## Acat1, Acetyl-CoA acetyltransferase, mitochondrial in Rattus norvegicus

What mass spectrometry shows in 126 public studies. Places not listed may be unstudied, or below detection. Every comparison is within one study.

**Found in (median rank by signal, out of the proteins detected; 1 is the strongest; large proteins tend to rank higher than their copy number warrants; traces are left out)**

* kidney tubules: no. 41 of 5900 (1 study)
* left ventricle: no. 42 of 5400 (1 study)
* left atrium: no. 44 of 5600 (1 study)
* right atrium: no. 45 of 5700 (1 study)
* right ventricle: no. 38 of 3200 (2 studies, 35 to 41)
* glomerulus: no. 56 of 6200 (1 study)
* heart ventricle: no. 43 of 2100 (1 study)
* kidney: no. 78 of 4000 (6 studies, 52 to 140)
* heart: no. 64 of 2100 (14 studies, middle half 52 to 78)
* heart left ventricle: no. 80 of 3000 (6 studies, 39 to 140)
* medial prefrontal cortex: no. 98 of 4500 (1 study)
* cultured neuronal cells: no. 120 of 6300 (1 study)
* atrial cardiomyocytes: no. 110 of 4400 (1 study)
* R28 cells: no. 130 of 4200 (1 study)
* visual cortex: no. 90 of 1900 (1 study)
* primary hepatocytes: no. 110 of 2200 (1 study)
* liver: no. 140 of 3000 (14 studies, middle half 110 to 180)
* cortical neurons: no. 150 of 3300 (2 studies, 140 to 160)
* thymus: no. 170 of 3800 (1 study)
* cerebellar white matter: no. 200 of 4900 (1 study)
* cardiomyocytes: no. 180 of 3500 (4 studies, 65 to 320)
* plantaris muscle: no. 110 of 1100 (1 study)
* gastrocnemius muscle: no. 67 of 400 (1 study)
* spinal dorsal horn: no. 140 of 1700 (1 study)
* hippocampus: no. 220 of 4000 (11 studies, middle half 180 to 220)
* muscle: no. 140 of 1400 (1 study)
* ependymal cells: no. 120 of 1100 (1 study)
* neurointermediate lobe of pituitary: no. 310 of 7400 (2 studies, 280 to 340)
* cardiomyocyte-neuron co-culture: no. 190 of 2500 (1 study)
* skeletal muscle: no. 190 of 2600 (2 studies, 130 to 250)
* liver microtissues: no. 120 of 880 (1 study)
* colon: no. 170 of 1800 (1 study)
* nucleus accumbens: no. 320 of 5900 (2 studies, 200 to 440)
* submandibular gland: no. 290 of 4700 (1 study)
* cerebellum molecular layer: no. 310 of 5100 (1 study)
* medial amygdala: no. 320 of 4500 (1 study)
* neocortex: no. 300 of 3300 (1 study)
* Sertoli cells: no. 350 of 4400 (1 study)
* brain: no. 300 of 3200 (9 studies, middle half 270 to 420)
* spermatocytes: no. 350 of 4300 (1 study)
* lateral septum: no. 340 of 3800 (1 study)
* tibialis anterior muscle: no. 140 of 640 (1 study)
* bone marrow mesenchymal stromal cells: no. 480 of 7300 (1 study)
* RCS cells: no. 330 of 3400 (1 study)
* prostate: no. 360 of 3900 (1 study)
* spermatids: no. 400 of 4200 (1 study)
* trigeminal ganglion: no. 430 of 4800 (1 study)
* spinal cord: no. 460 of 5500 (4 studies, 300 to 1500)
* NR8383 cells: no. 400 of 3700 (2 studies, 380 to 410)
* frontal cortex: no. 500 of 5800 (2 studies, 230 to 760)
* cochlea: no. 320 of 2000 (1 study)
* lung: no. 550 of 5100 (3 studies, 460 to 630)
* ovary: no. 400 of 2400 (1 study)
* periodontal ligament: no. 110 of 190 (1 study)
* spleen: no. 430 of 2600 (1 study)
* cerebral cortex: no. 540 of 3900 (1 study)
* NR8383 macrophages: no. 330 of 1300 (1 study)
* tendon: no. 140 of 220 (1 study)
* primitive heart tube: no. 900 of 7100 (1 study)
* PC12 cells: no. 670 of 3700 (2 studies, 180 to 1200)
* skin: no. 320 of 780 (1 study)
* cardiac fibroblasts: no. 610 of 2800 (1 study)
* oligodendrocyte precursor cells: no. 690 of 3400 (1 study)
* testis: no. 670 of 3000 (4 studies, 440 to 770)
* astrocytes: no. 580 of 2200 (2 studies, 430 to 740)
* C6 cells: no. 570 of 1100 (2 studies, 320 to 830)
* bronchoalveolar lavage fluid: no. 640 of 1100 (1 study)
* heart primordium: no. 1800 of 7200 (1 study)

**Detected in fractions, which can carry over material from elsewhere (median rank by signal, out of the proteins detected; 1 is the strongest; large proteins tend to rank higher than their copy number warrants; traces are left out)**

* right ventricle, mitochondria: no. 38 of 2500 (1 study)
* hippocampus, synaptoneurosomes: no. 70 of 3800 (1 study)
* kidney, mitochondria: no. 40 of 810 (1 study)
* frontal cortex, synaptosomes: no. 130 of 6700 (1 study)
* hippocampus, synaptosomes: no. 81 of 2100 (1 study)
* heart, mitochondria: no. 59 of 790 (1 study)
* cardiomyocytes, membranes and myofilaments: no. 100 of 1500 (1 study)
* striatum, membranes: no. 150 of 2400 (1 study)
* forebrain, postsynaptic density lattice: no. 60 of 360 (1 study)
* outer renal cortex, depleted of abundant proteins: no. 140 of 1500 (1 study)
* prefrontal cortex, non-synaptic mitochondria: no. 110 of 960 (1 study)
* prefrontal cortex, synaptosomes: no. 160 of 1800 (1 study)
* cultured neurons, membranes: no. 190 of 2300 (1 study)
* prefrontal cortex, cytosol: no. 150 of 1200 (2 studies)
* prefrontal cortex, synaptosol: no. 140 of 850 (1 study)
* juxtamedullary renal cortex, depleted of abundant proteins: no. 200 of 1500 (1 study)
* liver, microsomes: no. 890 of 5400 (1 study)
* L6 myoblasts, membranes: no. 1200 of 6200 (1 study)

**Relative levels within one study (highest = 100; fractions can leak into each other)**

* heart 100, kidney 47, liver 44, skeletal muscle 35, down to testis 5
* kidney 100, skeletal muscle 35, lung 12, testis 9
* kidney 100, liver 70, brain 19, testis 15
* angiotumoroids 100, tumor cell spheroids 98, microvascular fragment spheroids 45

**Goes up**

* angiotumoroid (tumor cells plus microvascular fragments) vs microvascular fragment spheroid, in angiotumoroids of primary rat breast tumor cells co-cultured with adipose-derived microvascular fragments in low-attachment culture vs spheroids of rat adipose-derived microvascular fragments grown in low-attachment culture: 2.2× (n=4)
* 7-day myotubes vs undifferentiated myoblasts, in membrane-enriched fraction of rat L6 myoblast cell line differentiated into myotubes: 2× (n=3)
* pork protein diet vs casein diet, in liver of male Sprague-Dawley rats: 1.4× (n=10)
* ATG5 knockout vs wild type, in rat PC12 cells (total cell lysate): 16× (n=3)

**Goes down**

* low-dose disulfiram vs control diet, in liver of adult male Sprague-Dawley rats fed a standard diet: 2.3× (n=8)
* high-dose disulfiram vs control diet, in liver of adult male Sprague-Dawley rats fed a standard diet: 3.2× (n=8)

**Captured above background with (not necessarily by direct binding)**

* PDE3A1-mCherry pull-down vs mCherry alone, in RFP-Trap pull-downs from neonatal rat ventricular myocytes: 2.3× (n=3)

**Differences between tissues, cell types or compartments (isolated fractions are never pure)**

* brain vs liver, in Rattus norvegicus: 3.3× lower (n=3)
* cardiac fibroblasts vs cardiomyocytes, in Rattus norvegicus: 3.8× lower (n=3)
* kidney vs lung, in Rattus norvegicus: 9.3× higher (n=8, technical repeats)
* tubules vs glomeruli, after ex vivo perifusion, in Rattus norvegicus: 2.1× higher (n=3)
* left atrium vs left ventricle, in heart tissue of rats: 1.8× lower (n=3)
* liver vs brain, in Rattus norvegicus: 3.2× higher (n=8, technical repeats)
* lung vs kidney, in Rattus norvegicus: 9× lower (n=4)
* skeletal muscle vs liver, both fresh frozen, in Rattus norvegicus: 1.9× higher (n=4)
* right atrium vs right ventricle, in heart tissue of rats: 1.9× lower (n=3)
* skeletal muscle vs heart, in Rattus norvegicus: 2.4× lower (n=8, technical repeats)
* leg muscle vs kidney, in Rattus norvegicus: 2.6× lower (n=4)
* testis vs liver, both fresh frozen, in Rattus norvegicus: 3.5× lower (n=4)
* testis vs kidney, in Rattus norvegicus: 11× lower (n=4)
* testis vs liver, in Rattus norvegicus: 4.5× lower (n=3)